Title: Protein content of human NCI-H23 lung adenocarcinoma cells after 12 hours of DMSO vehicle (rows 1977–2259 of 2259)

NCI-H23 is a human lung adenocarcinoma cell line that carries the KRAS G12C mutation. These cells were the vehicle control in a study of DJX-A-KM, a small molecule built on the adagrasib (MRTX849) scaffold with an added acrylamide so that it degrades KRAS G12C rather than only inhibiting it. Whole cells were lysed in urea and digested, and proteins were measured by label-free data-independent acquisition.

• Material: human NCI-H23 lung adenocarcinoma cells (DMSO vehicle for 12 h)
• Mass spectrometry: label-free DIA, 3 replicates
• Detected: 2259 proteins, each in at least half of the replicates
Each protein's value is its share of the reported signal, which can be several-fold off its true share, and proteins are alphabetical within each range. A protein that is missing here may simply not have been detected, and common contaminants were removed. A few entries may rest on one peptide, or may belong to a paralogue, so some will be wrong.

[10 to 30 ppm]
AAK1 (AP2-associated protein kinase 1) [Q2M2I8]; AATF (Protein AATF) [Q9NY61]; ABCG2 (Broad substrate specificity ATP-binding cassette transporter ABCG2) [Q9UNQ0]; ABRAXAS2 (BRISC complex subunit Abraxas 2) [Q15018]; ACAT2 (Acetyl-CoA acetyltransferase, cytosolic) [Q9BWD1]; ACSL1 (Long-chain-fatty-acid--CoA ligase 1) [P33121]; ADAM30 (Disintegrin and metalloproteinase domain-containing protein 30) [Q9UKF2]; ADNP (Activity-dependent neuroprotector homeobox protein) [Q9H2P0]; ADPGK (ADP-dependent glucokinase) [Q9BRR6]; AGO1/AGO2/AGO4/… (Protein argonaute-1) [Q9UL18]; AHCTF1 (Protein ELYS) [Q8WYP5]; AKR1A1 (Aldo-keto reductase family 1 member A1) [P14550]; AKR7A2 (Aflatoxin B1 aldehyde reductase member 2) [O43488]; AP3M1 (AP-3 complex subunit mu-1) [Q9Y2T2]; APOBEC3D/APOBEC3B (DNA dC->dU-editing enzyme APOBEC-3D) [Q96AK3]; ARFGEF2/ARFGEF1 (Brefeldin A-inhibited guanine nucleotide-exchange protein 2) [Q9Y6D5]; ARID1A (AT-rich interactive domain-containing protein 1A) [O14497]; ARL2 (ADP-ribosylation factor-like protein 2) [P36404]; ATOX1 (Copper transport protein ATOX1) [O00244]; ATP2B1/ATP2B4 (Plasma membrane calcium-transporting ATPase 1) [P20020]; ATP6V0D1 (V-type proton ATPase subunit d 1) [P61421]; ATP6V1E1 (V-type proton ATPase subunit E 1) [P36543]; B2M (Beta-2-microglobulin) [P61769]; B4GALT1 (Beta-1,4-galactosyltransferase 1) [P15291]; BCL2L13 (Bcl-2-like protein 13) [Q9BXK5]; BRAT1 (Integrator complex assembly factor BRAT1) [Q6PJG6].
BRD1 (Bromodomain-containing protein 1) [O95696]; BRI3BP (BRI3-binding protein) [Q8WY22]; C8orf33 (UPF0488 protein C8orf33) [Q9H7E9]; CAPN1 (Calpain-1 catalytic subunit) [P07384]; CDC73 (Parafibromin) [Q6P1J9]; CDK5 (Cyclin-dependent kinase 5) [Q00535]; CEP170 (Centrosomal protein of 170 kDa) [Q5SW79]; CHAMP1 (Chromosome alignment-maintaining phosphoprotein 1) [Q96JM3]; CHD6/CHD9/CHD7/… (Chromodomain-helicase-DNA-binding protein 6) [Q8TD26]; CHEK1 (Serine/threonine-protein kinase Chk1) [O14757]; CLASP1/CLASP2 (CLIP-associating protein 1) [Q7Z460]; CLIC4 (Chloride intracellular channel protein 4) [Q9Y696]; CLINT1 (Clathrin interactor 1) [Q14677]; CNOT10 (CCR4-NOT transcription complex subunit 10) [Q9H9A5]; CNOT9 (CCR4-NOT transcription complex subunit 9) [Q92600]; COG5 (Conserved oligomeric Golgi complex subunit 5) [Q9UP83]; COL24A1 (Collagen alpha-1(XXIV) chain) [Q17RW2]; COMMD3 (COMM domain-containing protein 3) [Q9UBI1]; COX19 (Cytochrome c oxidase assembly protein COX19) [Q49B96]; CRABP2 (Cellular retinoic acid-binding protein 2) [P29373]; CREBBP/EP300 (CREB-binding protein) [Q92793]; CSRP1 (Cysteine and glycine-rich protein 1) [P21291]; CUL4B (Cullin-4B) [Q13620]; CWC27 (Spliceosome-associated protein CWC27 homolog) [Q6UX04]; CYRIB (CYFIP-related Rac1 interactor B) [Q9NUQ9]; DBI (Acyl-CoA-binding protein) [P07108].
DCTN4 (Dynactin subunit 4) [Q9UJW0]; DDRGK1 (DDRGK domain-containing protein 1) [Q96HY6]; DDX20 (Probable ATP-dependent RNA helicase DDX20) [Q9UHI6]; DDX50 (ATP-dependent RNA helicase DDX50) [Q9BQ39]; DECR1 (2,4-dienoyl-CoA reductase [(3E)-enoyl-CoA-producing], mitochondrial) [Q16698]; DHRS4/DHRS4L1 (Dehydrogenase/reductase SDR family member 4) [Q9BTZ2]; DHX36 (ATP-dependent DNA/RNA helicase DHX36) [Q9H2U1]; DHX40 (Probable ATP-dependent RNA helicase DHX40) [Q8IX18]; DNAJC11 (DnaJ homolog subfamily C member 11) [Q9NVH1]; DPH1 (2-(3-amino-3-carboxypropyl)histidine synthase subunit 1) [Q9BZG8]; DPH2 (2-(3-amino-3-carboxypropyl)histidine synthase subunit 2) [Q9BQC3]; DPY30 (Protein dpy-30 homolog) [Q9C005]; DRG2 (Developmentally-regulated GTP-binding protein 2) [P55039]; EIF1AX/EIF1AY (Eukaryotic translation initiation factor 1A, X-chromosomal) [P47813]; EIF4E2 (Eukaryotic translation initiation factor 4E type 2) [O60573]; FAM120A (Constitutive coactivator of PPAR-gamma-like protein 1) [Q9NZB2]; FAM83D (Protein FAM83D) [Q9H4H8]; FANCI (Fanconi anemia group I protein) [Q9NVI1]; FKBP15 (FK506-binding protein 15) [Q5T1M5]; GATC (Glutamyl-tRNA(Gln) amidotransferase subunit C, mitochondrial) [O43716]; GCC2 (GRIP and coiled-coil domain-containing protein 2) [Q8IWJ2]; GCLC (Glutamate--cysteine ligase catalytic subunit) [P48506]; GHDC (GH3 domain-containing protein) [Q8N2G8]; GNA13 (Guanine nucleotide-binding protein subunit alpha-13) [Q14344]; GOLGA2 (Golgin subfamily A member 2) [Q08379]; GPATCH8 (G patch domain-containing protein 8) [Q9UKJ3].
GPKOW (G-patch domain and KOW motifs-containing protein) [Q92917]; GXYLT1 (Glucoside xylosyltransferase 1) [Q4G148]; HACD3 (Very-long-chain (3R)-3-hydroxyacyl-CoA dehydratase 3) [Q9P035]; HSD17B11 (Estradiol 17-beta-dehydrogenase 11) [Q8NBQ5]; IDH3G (Isocitrate dehydrogenase [NAD] subunit gamma, mitochondrial) [P51553]; IDI1 (Isopentenyl-diphosphate Delta-isomerase 1) [Q13907]; INF2 (Inverted formin-2) [Q27J81]; INTS6L/INTS6 (Integrator complex subunit 6-like) [Q5JSJ4]; ISOC1 (Isochorismatase domain-containing protein 1) [Q96CN7]; KLHL42 (Kelch-like protein 42) [Q9P2K6]; KNTC1 (Kinetochore-associated protein 1) [P50748]; LIG1 (DNA ligase 1) [P18858]; LIG3 (DNA ligase 3) [P49916]; LSM1 (U6 snRNA-associated Sm-like protein LSm1) [O15116]; LSM2 (U6 snRNA-associated Sm-like protein LSm2) [Q9Y333]; LUC7L (Putative RNA-binding protein Luc7-like 1) [Q9NQ29]; LUZP1 (Leucine zipper protein 1) [Q86V48]; LYRM7 (Complex III assembly factor LYRM7) [Q5U5X0]; MAP1S (Microtubule-associated protein 1S) [Q66K74]; MAPK8 (Mitogen-activated protein kinase 8) [P45983]; MBD3 (Methyl-CpG-binding domain protein 3) [O95983]; METTL2B (tRNA N(3)-cytidine methyltransferase METTL2B) [Q6P1Q9]; MGST3 (Glutathione S-transferase 3, mitochondrial) [O14880]; MLEC (Malectin) [Q14165]; MOCS3 (Adenylyltransferase and sulfurtransferase MOCS3) [O95396]; MON2 (Protein MON2 homolog) [Q7Z3U7].
MORC1 (MORC family CW-type zinc finger protein 1) [Q86VD1]; MOV10 (Helicase MOV-10) [Q9HCE1]; MPHOSPH10 (U3 small nucleolar ribonucleoprotein protein MPP10) [O00566]; MRPL11 (Large ribosomal subunit protein uL11m) [Q9Y3B7]; MRPL15 (Large ribosomal subunit protein uL15m) [Q9P015]; MRPL21 (Large ribosomal subunit protein bL21m) [Q7Z2W9]; MRPL37 (Large ribosomal subunit protein mL37) [Q9BZE1]; MRPS28 (Small ribosomal subunit protein bS1m) [Q9Y2Q9]; MRPS31 (Small ribosomal subunit protein mS31) [Q92665]; MYL1/MYL3 (Myosin light chain 1/3, skeletal muscle isoform) [P05976]; MYO1B (Unconventional myosin-Ib) [O43795]; MZT2B/MZT2A (Mitotic-spindle organizing protein 2B) [Q6NZ67]; NCBP3 (Nuclear cap-binding protein subunit 3) [Q53F19]; NCDN (Neurochondrin) [Q9UBB6]; NDUFA6 (NADH dehydrogenase [ubiquinone] 1 alpha subcomplex subunit 6) [P56556]; NECTIN2 (Nectin-2) [Q92692]; NEDD4L (E3 ubiquitin-protein ligase NEDD4-like) [Q96PU5]; NELFB (Negative elongation factor B) [Q8WX92]; NFKB1 (Nuclear factor NF-kappa-B p105 subunit) [P19838]; NIBAN2 (Protein Niban 2) [Q96TA1]; NLRP2 (NACHT, LRR and PYD domains-containing protein 2) [Q9NX02]; NOC3L (Nucleolar complex protein 3 homolog) [Q8WTT2]; NOC4L (Nucleolar complex protein 4 homolog) [Q9BVI4]; NPC2 (NPC intracellular cholesterol transporter 2) [P61916]; NTPCR (Cancer-related nucleoside-triphosphatase) [Q9BSD7]; NUBP1 (Cytosolic Fe-S cluster assembly factor NUBP1) [P53384].
NUP214 (Nuclear pore complex protein Nup214) [P35658]; NUP54 (Nucleoporin p54) [Q7Z3B4]; NVL (Nuclear valosin-containing protein-like) [O15381]; OGA (Protein O-GlcNAcase) [O60502]; OGT (UDP-N-acetylglucosamine--peptide N-acetylglucosaminyltransferase 110 kDa subunit) [O15294]; OR10Q1 (Olfactory receptor 10Q1) [Q8NGQ4]; ORC5 (Origin recognition complex subunit 5) [O43913]; OSBP (Oxysterol-binding protein 1) [P22059]; OSBPL11/OSBPL10 (Oxysterol-binding protein-related protein 11) [Q9BXB4]; PAM16 (Mitochondrial import inner membrane translocase subunit TIM16) [Q9Y3D7]; PANK4 (4'-phosphopantetheine phosphatase) [Q9NVE7]; PBK (Lymphokine-activated killer T-cell-originated protein kinase) [Q96KB5]; PHF5A (PHD finger-like domain-containing protein 5A) [Q7RTV0]; PIGK (GPI-anchor transamidase) [Q92643]; PIK3R4 (Phosphoinositide 3-kinase regulatory subunit 4) [Q99570]; PLK1 (Serine/threonine-protein kinase PLK1) [P53350]; PNMA2 (Paraneoplastic antigen Ma2) [Q9UL42]; POLD3 (DNA polymerase delta subunit 3) [Q15054]; POLR1E (DNA-directed RNA polymerase I subunit RPA49) [Q9GZS1]; POP4 (Ribonuclease P protein subunit p29) [O95707]; PPFIA4/PPFIA2/PPFIA1/… (Liprin-alpha-4) [O75335]; PPFIBP1 (Liprin-beta-1) [Q86W92]; PPIC (Peptidyl-prolyl cis-trans isomerase C) [P45877]; PPP1R12A (Protein phosphatase 1 regulatory subunit 12A) [O14974]; PPP2R1B (Serine/threonine-protein phosphatase 2A 65 kDa regulatory subunit A beta isoform) [P30154]; PPP5C (Serine/threonine-protein phosphatase 5) [P53041].
PPP6C (Serine/threonine-protein phosphatase 6 catalytic subunit) [O00743]; PPT1 (Palmitoyl-protein thioesterase 1) [P50897]; PRAF2 (PRA1 family protein 2) [O60831]; PRIM2 (DNA primase large subunit) [P49643]; PRKACB (cAMP-dependent protein kinase catalytic subunit beta) [P22694]; PRPSAP1/PRPSAP2 (Phosphoribosyl pyrophosphate synthase-associated protein 1) [Q14558]; PTCD1 (Pentatricopeptide repeat-containing protein 1, mitochondrial) [O75127]; PTRH2 (Peptidyl-tRNA hydrolase 2, mitochondrial) [Q9Y3E5]; QSOX2 (Sulfhydryl oxidase 2) [Q6ZRP7]; QTRT2 (Queuine tRNA-ribosyltransferase accessory subunit 2) [Q9H974]; RAB23 (Ras-related protein Rab-23) [Q9ULC3]; RANBP3 (Ran-binding protein 3) [Q9H6Z4]; RB1 (Retinoblastoma-associated protein) [P06400]; RBBP5 (Retinoblastoma-binding protein 5) [Q15291]; RBX1 (E3 ubiquitin-protein ligase RBX1) [P62877]; RDH10 (Retinol dehydrogenase 10) [Q8IZV5]; RELCH (RAB11-binding protein RELCH) [Q9P260]; RETSAT (All-trans-retinol 13,14-reductase) [Q6NUM9]; RFC5 (Replication factor C subunit 5) [P40937]; RHOT2 (Mitochondrial Rho GTPase 2) [Q8IXI1]; RIC8A (Chaperone Ric-8A) [Q9NPQ8]; RIN1 (Ras and Rab interactor 1) [Q13671]; RPAP3 (RNA polymerase II-associated protein 3) [Q9H6T3]; RPEL1/RPE (Ribulose-phosphate 3-epimerase-like protein 1) [Q2QD12]; RPP14 (Ribonuclease P protein subunit p14) [O95059]; RPRD2 (Regulation of nuclear pre-mRNA domain-containing protein 2) [Q5VT52].
RPS6KA1 (Ribosomal protein S6 kinase alpha-1) [Q15418]; SCAMP2 (Secretory carrier-associated membrane protein 2) [O15127]; SCYL2 (SCY1-like protein 2) [Q6P3W7]; SEC23B (Protein transport protein Sec23B) [Q15437]; SEC24B (Protein transport protein Sec24B) [O95487]; SEH1L (Nucleoporin SEH1) [Q96EE3]; SEMA4B (Semaphorin-4B) [Q9NPR2]; SERPINB8 (Serpin B8) [P50452]; SETDB2 (Histone-lysine N-methyltransferase SETDB2) [Q96T68]; SGPL1 (Sphingosine-1-phosphate lyase 1) [O95470]; SH3GLB1 (Endophilin-B1) [Q9Y371]; SLC16A3 (Monocarboxylate transporter 4) [O15427]; SLC25A24 (Mitochondrial adenyl nucleotide antiporter SLC25A24) [Q6NUK1]; SLC39A14 (Metal cation symporter ZIP14) [Q15043]; SLC4A7 (Sodium bicarbonate cotransporter 3) [Q9Y6M7]; SLK/STK10 (STE20-like serine/threonine-protein kinase) [Q9H2G2]; SNTB2 (Beta-2-syntrophin) [Q13425]; SPTLC1 (Serine palmitoyltransferase 1) [O15269]; SQSTM1 (Sequestosome-1) [Q13501]; SRSF10 (Serine/arginine-rich splicing factor 10) [O75494]; STAG2 (Cohesin subunit SA-2) [Q8N3U4]; STK4 (Serine/threonine-protein kinase 4) [Q13043]; STRIP2/STRIP1 (Striatin-interacting protein 2) [Q9ULQ0]; STXBP2 (Syntaxin-binding protein 2) [Q15833]; SUCLG2 (Succinate--CoA ligase [GDP-forming] subunit beta, mitochondrial) [Q96I99]; SUGT1 (Protein SGT1 homolog) [Q9Y2Z0].
SUPT5H (Transcription elongation factor SPT5) [O00267]; TAB1 (TGF-beta-activated kinase 1 and MAP3K7-binding protein 1) [Q15750]; TAF6 (Transcription initiation factor TFIID subunit 6) [P49848]; TFB1M (Dimethyladenosine transferase 1, mitochondrial) [Q8WVM0]; TGOLN2 (Trans-Golgi network integral membrane protein 2) [O43493]; THOC7 (THO complex subunit 7) [Q6I9Y2]; TMEM165 (Putative divalent cation/proton antiporter TMEM165) [Q9HC07]; TNPO3 (Transportin-3) [Q9Y5L0]; TOMM40 (Mitochondrial import receptor subunit TOM40 homolog) [O96008]; TRABD (TraB domain-containing protein) [Q9H4I3]; TRAFD1 (TRAF-type zinc finger domain-containing protein 1) [O14545]; TRAPPC1 (Trafficking protein particle complex subunit 1) [Q9Y5R8]; TRAPPC5 (Trafficking protein particle complex subunit 5) [Q8IUR0]; TTC1 (Tetratricopeptide repeat protein 1) [Q99614]; TUBAL3 (Tubulin alpha chain-like 3) [A6NHL2]; UBE2O ((E3-independent) E2 ubiquitin-conjugating enzyme) [Q9C0C9]; UBE3A (Ubiquitin-protein ligase E3A) [Q05086]; UBQLN2 (Ubiquilin-2) [Q9UHD9]; UBR5 (E3 ubiquitin-protein ligase UBR5) [O95071]; UFC1 (Ubiquitin-fold modifier-conjugating enzyme 1) [Q9Y3C8]; URB2 (Unhealthy ribosome biogenesis protein 2 homolog) [Q14146]; USP19 (Ubiquitin carboxyl-terminal hydrolase 19) [O94966]; VAPB (Vesicle-associated membrane protein-associated protein B/C) [O95292]; VPS33A (Vacuolar protein sorting-associated protein 33A) [Q96AX1]; VPS45 (Vacuolar protein sorting-associated protein 45) [Q9NRW7]; WASF2 (Actin-binding protein WASF2) [Q9Y6W5].
WDR74 (WD repeat-containing protein 74) [Q6RFH5]; WFS1 (Wolframin) [O76024]; WTAP (Pre-mRNA-splicing regulator WTAP) [Q15007]; XAB2 (Pre-mRNA-splicing factor SYF1) [Q9HCS7]; YLPM1 (YLP motif-containing protein 1) [P49750]; YY1/YY2/ZFP42 (Transcriptional repressor protein YY1) [P25490]; ZC3H18 (Zinc finger CCCH domain-containing protein 18) [Q86VM9]; ZC3H4 (Zinc finger CCCH domain-containing protein 4) [Q9UPT8]; ZFP36L2 (mRNA decay activator protein ZFP36L2) [P47974]; ZNF326 (DBIRD complex subunit ZNF326) [Q5BKZ1].

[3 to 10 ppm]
ALG1 (Chitobiosyldiphosphodolichol beta-mannosyltransferase) [Q9BT22]; AMMECR1L/AMMECR1 (AMMECR1-like protein) [Q6DCA0]; AP4S1 (AP-4 complex subunit sigma-1) [Q9Y587]; APP (Amyloid-beta precursor protein) [P05067]; ASB6 (Ankyrin repeat and SOCS box protein 6) [Q9NWX5]; ATG9A (Autophagy-related protein 9A) [Q7Z3C6]; ATP2C1 (Calcium-transporting ATPase type 2C member 1) [P98194]; B4GALT7 (Beta-1,4-galactosyltransferase 7) [Q9UBV7]; BAZ2A (Bromodomain adjacent to zinc finger domain protein 2A) [Q9UIF9]; BCAT2 (Branched-chain-amino-acid aminotransferase, mitochondrial) [O15382]; CARM1 (Histone-arginine methyltransferase CARM1) [Q86X55].
CCNK (Cyclin-K) [O75909]; CDKN2AIPNL (CDKN2AIP N-terminal-like protein) [Q96HQ2]; CKAP2 (Cytoskeleton-associated protein 2) [Q8WWK9]; CNOT3 (CCR4-NOT transcription complex subunit 3) [O75175]; DIP2B (Disco-interacting protein 2 homolog B) [Q9P265]; EXOC4 (Exocyst complex component 4) [Q96A65]; FHIP2A (FHF complex subunit HOOK interacting protein 2A) [Q5W0V3]; GLG1 (Golgi apparatus protein 1) [Q92896]; KANK2 (KN motif and ankyrin repeat domain-containing protein 2) [Q63ZY3]; LAMTOR1 (Ragulator complex protein LAMTOR1) [Q6IAA8]; LRBA (Lipopolysaccharide-responsive and beige-like anchor protein) [P50851].
LSM4 (U6 snRNA-associated Sm-like protein LSm4) [Q9Y4Z0]; NDEL1/NDE1 (Nuclear distribution protein nudE-like 1) [Q9GZM8]; ORC3 (Origin recognition complex subunit 3) [Q9UBD5]; PPOX (Protoporphyrinogen oxidase) [P50336]; PPP1R8 (Nuclear inhibitor of protein phosphatase 1) [Q12972]; PRORP (Mitochondrial ribonuclease P catalytic subunit) [O15091]; PTPN2 (Tyrosine-protein phosphatase non-receptor type 2) [P17706]; RAB3A/RAB3D (Ras-related protein Rab-3A) [P20336]; RPAP2 (Putative RNA polymerase II subunit B1 CTD phosphatase RPAP2) [Q8IXW5]; SPIRE1 (Protein spire homolog 1) [Q08AE8]; TRRAP (Transformation/transcription domain-associated protein) [Q9Y4A5].
TYMP (Thymidine phosphorylase) [P19971]; URB1 (Nucleolar pre-ribosomal-associated protein 1) [O60287]; VPS51 (Vacuolar protein sorting-associated protein 51 homolog) [Q9UID3]; ZFAND5 (AN1-type zinc finger protein 5) [O76080]; ZNF217 (Zinc finger protein 217) [O75362]; ZWILCH (Protein zwilch homolog) [Q9H900].